Title: Gbp1, GEO12066p1, Drosophila melanogaster

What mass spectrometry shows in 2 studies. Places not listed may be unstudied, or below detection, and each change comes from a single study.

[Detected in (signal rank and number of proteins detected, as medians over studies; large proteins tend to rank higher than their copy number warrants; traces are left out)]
- prepupa: #3400 of 6900 (1 study)

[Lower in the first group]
- whole third instar Drosophila melanogaster larvae; heterozygous atg2 mutation vs mtDNA mutator alone: 4.2× (n=4)
- whole third instar Drosophila melanogaster larvae; heterozygous dilp1 mutation vs mtDNA mutator alone: 3.9× (n=4)
- whole third instar Drosophila melanogaster larvae; heterozygous tim14 mutation vs mtDNA mutator alone: 5× (n=4)